## rsmH Ribosomal RNA small subunit methyltransferase H in Staphylococcus aureus

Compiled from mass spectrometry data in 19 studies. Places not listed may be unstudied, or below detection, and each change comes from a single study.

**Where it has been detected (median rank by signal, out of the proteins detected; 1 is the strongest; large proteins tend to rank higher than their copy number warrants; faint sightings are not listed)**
  cultured cells [#520 of 1400 (18 studies, middle half 440 to 600)]

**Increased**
  cefazolin (16 µg/mL) vs untreated [Staphylococcus aureus USA300 JE2 cultures in BHI broth]: 1.8× (n=3)
  growth in milk vs growth on bovine serum [Staphylococcus aureus JE2 (MRSA) cultures grown on agar]: 1.9× (n=5)

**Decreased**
  crizotinib (0.5x MIC, 1 h) vs untreated [S. aureus Newman cultured in TSB]: 1.6× (n=3)
  16 h vs 3 h of growth [cells of Staphylococcus aureus USA300 LAC grown in TSB]: 1.7× (n=4)
  6 h vs 3 h of growth [secreted proteins from Staphylococcus aureus USA300 LAC cultures grown in TSB]: 2.6× (n=4)
  16 h vs 3 h of growth [secreted proteins from Staphylococcus aureus USA300 LAC cultures grown in TSB]: 2.3× (n=4)
  growth on bovine serum vs growth on BHI [Staphylococcus aureus JE2 (MRSA) cultures grown on agar]: 1.5× (n=5)

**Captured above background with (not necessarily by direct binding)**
  ABP4 probe (5 uM) vs DMSO [activity-based probe pull-downs from Staphylococcus aureus cells]: 2.2× (n=3)